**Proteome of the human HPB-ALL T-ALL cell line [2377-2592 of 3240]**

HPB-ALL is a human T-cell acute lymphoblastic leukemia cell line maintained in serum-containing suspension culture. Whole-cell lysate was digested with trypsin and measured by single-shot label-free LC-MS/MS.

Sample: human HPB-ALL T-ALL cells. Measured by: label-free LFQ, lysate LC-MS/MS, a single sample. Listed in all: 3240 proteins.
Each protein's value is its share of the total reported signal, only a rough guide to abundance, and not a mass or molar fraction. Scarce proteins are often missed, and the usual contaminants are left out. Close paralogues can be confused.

• CAT [P04040]; 18 ppm
• HAUS6 [Q7Z4H7]; 18 ppm
• DDX10 [Q13206]; 18 ppm
• ELP1 [O95163]; 18 ppm
• POLR1D [P0DPB6]; 18 ppm
• SETD3 [Q86TU7]; 18 ppm
• CUL4B [Q13620]; 18 ppm
• QTRT2 [Q9H974]; 18 ppm
• TAB1 [Q15750]; 18 ppm
• CDCA7 [Q9BWT1]; 18 ppm
• POLR2K [P53803]; 18 ppm
• SQOR [Q9Y6N5]; 18 ppm
• VRK3 [Q8IV63]; 18 ppm
• LPCAT1 [Q8NF37]; 18 ppm
• CCDC25 [Q86WR0]; 18 ppm
• DICER1 [Q9UPY3]; 18 ppm
• WIPI2 [Q9Y4P8]; 18 ppm
• NAA25 [Q14CX7]; 18 ppm
• TIMM8B [Q9Y5J9]; 18 ppm
• WDR48 [Q8TAF3]; 18 ppm
• BCAT2 [O15382]; 18 ppm
• MRPL11 [Q9Y3B7]; 18 ppm
• LCMT1 [Q9UIC8]; 18 ppm
• PALS2 [Q9NZW5]; 18 ppm
• LRRC40 [Q9H9A6]; 18 ppm
• PPHLN1 [Q8NEY8]; 18 ppm
• LRBA [P50851]; 18 ppm
• YARS2 [Q9Y2Z4]; 18 ppm
• CDCA5 [Q96FF9]; 18 ppm
• MFGE8 [Q08431]; 18 ppm
• FGR [P09769]; 18 ppm
• PRKD2/PRKD1/CDKL1/… [Q9BZL6]; 18 ppm
• HIBCH [Q6NVY1]; 18 ppm
• UTP4 [Q969X6]; 18 ppm
• ABHD14B [Q96IU4]; 17 ppm
• YTHDF1 [Q9BYJ9]; 17 ppm
• HDAC4/HDAC5 [P56524]; 17 ppm
• SPTLC1 [O15269]; 17 ppm
• POMP [Q9Y244]; 17 ppm
• GINS2 [Q9Y248]; 17 ppm
• EFL1 [Q7Z2Z2]; 17 ppm
• NIT1 [Q86X76]; 17 ppm
• UTP15 [Q8TED0]; 17 ppm
• ASCC3 [Q8N3C0]; 17 ppm
• DDX52 [Q9Y2R4]; 17 ppm
• UBXN4 [Q92575]; 17 ppm
• SQLE [Q14534]; 17 ppm
• SSU72 [Q9NP77]; 17 ppm
• ATRX [P46100]; 17 ppm
• TRNT1 [Q96Q11]; 17 ppm
• SPC25 [Q9HBM1]; 17 ppm
• IRF2BP1 [Q8IU81]; 17 ppm
• PPP1R18 [Q6NYC8]; 17 ppm
• EEFSEC [P57772]; 17 ppm
• NELFB [Q8WX92]; 17 ppm
• DDX27 [Q96GQ7]; 17 ppm
• CD8A [P01732]; 17 ppm
• BUD13 [Q9BRD0]; 17 ppm
• URB1 [O60287]; 17 ppm
• RAB8B/RAB15 [Q92930]; 17 ppm
• PICALM/SNAP91 [Q13492]; 17 ppm
• HDAC6 [Q9UBN7]; 17 ppm
• CDK2AP1/CDK2AP2 [O14519]; 17 ppm
• ACAP2 [Q15057]; 17 ppm
• NDC1 [Q9BTX1]; 17 ppm
• ZFAND6 [Q6FIF0]; 17 ppm
• ECI1 [P42126]; 17 ppm
• DTX3L [Q8TDB6]; 17 ppm
• PPP3R1 [P63098]; 17 ppm
• ACBD7 [Q8N6N7]; 17 ppm
• MAP2K4 [P45985]; 17 ppm
• DNMBP [Q6XZF7]; 17 ppm
• FAF2 [Q96CS3]; 17 ppm
• BCR [P11274]; 17 ppm
• ARFGAP1 [Q8N6T3]; 17 ppm
• ISY1 [Q9ULR0]; 17 ppm
• GBF1 [Q92538]; 17 ppm
• RBBP6 [Q7Z6E9]; 17 ppm
• RMND5A [Q9H871]; 17 ppm
• MRPS2 [Q9Y399]; 17 ppm
• GPATCH8/ZNF804A/ZNF804B [Q9UKJ3]; 17 ppm
• ARL6IP6 [Q8N6S5]; 17 ppm
• PNKP [Q96T60]; 17 ppm
• NVL [O15381]; 17 ppm
• ACOX1 [Q15067]; 17 ppm
• PDXDC1/PDXDC2P [Q6P996]; 17 ppm
• USP22/USP27X/USP51 [Q9UPT9]; 17 ppm
• RUFY1/RUFY2 [Q96T51]; 17 ppm
• BUB1B [O60566]; 17 ppm
• TBRG4 [Q969Z0]; 17 ppm
• MRPL43 [Q8N983]; 17 ppm
• RGPD3/RGPD4 [A6NKT7]; 17 ppm
• STK39 [Q9UEW8]; 17 ppm
• MED20 [Q9H944]; 17 ppm
• DDX41 [Q9UJV9]; 17 ppm
• CCDC12 [Q8WUD4]; 17 ppm
• GTSE1 [Q9NYZ3]; 16 ppm
• BLOC1S2 [Q6QNY1]; 16 ppm
• DPP9 [Q86TI2]; 16 ppm
• SLC35F3 [Q8IY50]; 16 ppm
• ARHGAP30/ARHGAP32/ARHGAP31 [Q7Z6I6]; 16 ppm
• WRNIP1 [Q96S55]; 16 ppm
• EXOC3 [O60645]; 16 ppm
• GABARAPL2/GABARAPL1 [P60520]; 16 ppm
• TELO2 [Q9Y4R8]; 16 ppm
• PRKAG1 [P54619]; 16 ppm
• DOHH [Q9BU89]; 16 ppm
• FECH [P22830]; 16 ppm
• UNC119B [A6NIH7]; 16 ppm
• QTRT1 [Q9BXR0]; 16 ppm
• PYGB [P11216]; 16 ppm
• KIF20A [O95235]; 16 ppm
• NDUFAF2 [Q8N183]; 16 ppm
• NOC3L [Q8WTT2]; 16 ppm
• HS2ST1 [Q7LGA3]; 16 ppm
• ALDH6A1 [Q02252]; 16 ppm
• RAB32/RAB29/RAB38 [Q13637]; 16 ppm
• ADPGK [Q9BRR6]; 16 ppm
• CD55 [P08174]; 16 ppm
• KIF18B [Q86Y91]; 16 ppm
• CCDC43 [Q96MW1]; 16 ppm
• PALLD/MYPN [Q8WX93]; 16 ppm
• STK10 [O94804]; 16 ppm
• PCDH9 [Q9HC56]; 16 ppm
• USP13 [Q92995]; 16 ppm
• COMMD8 [Q9NX08]; 16 ppm
• RAB5B [P61020]; 16 ppm
• SOAT1 [P35610]; 16 ppm
• GNL2 [Q13823]; 16 ppm
• NOL7 [Q9UMY1]; 16 ppm
• NOP53 [Q9NZM5]; 16 ppm
• HSDL1 [Q3SXM5]; 16 ppm
• MPC2 [O95563]; 16 ppm
• DDX51 [Q8N8A6]; 16 ppm
• LSM1 [O15116]; 16 ppm
• KDM2A [Q9Y2K7]; 16 ppm
• PEX19 [P40855]; 16 ppm
• SDE2 [Q6IQ49]; 16 ppm
• AKT2/AKT3 [P31751]; 16 ppm
• LIMS1/LIMS3 [P48059]; 16 ppm
• MTF2 [Q9Y483]; 16 ppm
• ATXN2 [Q99700]; 16 ppm
• EHMT2 [Q96KQ7]; 16 ppm
• DDAH2 [O95865]; 16 ppm
• MRPS17 [Q9Y2R5]; 16 ppm
• PAAF1 [Q9BRP4]; 16 ppm
• POLR3E [Q9NVU0]; 16 ppm
• SCLY [Q96I15]; 16 ppm
• NDUFA6 [P56556]; 15 ppm
• NOP9 [Q86U38]; 15 ppm
• RABEP1 [Q15276]; 15 ppm
• LAIR1/LAIR2 [Q6GTX8]; 15 ppm
• LIMK2 [P53671]; 15 ppm
• HEXA [P06865]; 15 ppm
• TRMT2A [Q8IZ69]; 15 ppm
• SPIN1/SPIN3 [Q9Y657]; 15 ppm
• SELENOF [O60613]; 15 ppm
• MGMT [P16455]; 15 ppm
• ACSS1 [Q9NUB1]; 15 ppm
• RBM7 [Q9Y580]; 15 ppm
• CHD3 [Q12873]; 15 ppm
• RNF113A/RNF113B [O15541]; 15 ppm
• SRCAP [Q6ZRS2]; 15 ppm
• GPATCH4 [Q5T3I0]; 15 ppm
• RABGAP1/RABGAP1L [Q9Y3P9]; 15 ppm
• INTS9 [Q9NV88]; 15 ppm
• TBCE [Q15813]; 15 ppm
• FRYL [O94915]; 15 ppm
• PRXL2A [Q9BRX8]; 15 ppm
• STXBP3 [O00186]; 15 ppm
• CEBPZ [Q03701]; 15 ppm
• DHPS [P49366]; 15 ppm
• HIBADH [P31937]; 15 ppm
• ZMYM4 [Q5VZL5]; 15 ppm
• GTF3C2 [Q8WUA4]; 15 ppm
• SRA1 [Q9HD15]; 15 ppm
• ARPC1A [Q92747]; 15 ppm
• METTL16 [Q86W50]; 15 ppm
• DERPC [P0CG12]; 15 ppm
• GIT2 [Q14161]; 15 ppm
• MAVS [Q7Z434]; 15 ppm
• HEXB [P07686]; 15 ppm
• WDR44 [Q5JSH3]; 15 ppm
• ERBIN/LRRC7 [Q96RT1]; 15 ppm
• AP3S1 [Q92572]; 15 ppm
• DLGAP5 [Q15398]; 15 ppm
• LEMD3 [Q9Y2U8]; 15 ppm
• ACOT9 [Q9Y305]; 15 ppm
• POLR1G [O15446]; 15 ppm
• WAC [Q9BTA9]; 15 ppm
• WDR11 [Q9BZH6]; 15 ppm
• SPART [Q8N0X7]; 15 ppm
• MAIP1 [Q8WWC4]; 15 ppm
• ITCH/WWP1 [Q96J02]; 15 ppm
• RBM38/RBM24 [Q9H0Z9]; 15 ppm
• NUBP2 [Q9Y5Y2]; 15 ppm
• KLC2 [Q9H0B6]; 15 ppm
• PHF10 [Q8WUB8]; 15 ppm
• MRPL37 [Q9BZE1]; 15 ppm
• TAF4/TAF4B [O00268]; 15 ppm
• NADSYN1 [Q6IA69]; 15 ppm
• MYD88 [Q99836]; 15 ppm
• TAP2 [Q03519]; 14 ppm
• DHCR24 [Q15392]; 14 ppm
• TPRKB [Q9Y3C4]; 14 ppm
• SDAD1 [Q9NVU7]; 14 ppm
• SKA3 [Q8IX90]; 14 ppm
• SARS2 [Q9NP81]; 14 ppm
• CTPS2 [Q9NRF8]; 14 ppm
• LDLR [P01130]; 14 ppm
• UPF3B [Q9BZI7]; 14 ppm
• GOSR1 [O95249]; 14 ppm
• TDP2 [O95551]; 14 ppm
• GSDMD [P57764]; 14 ppm
• POGLUT3 [Q7Z4H8]; 14 ppm
• PRCC [Q92733]; 14 ppm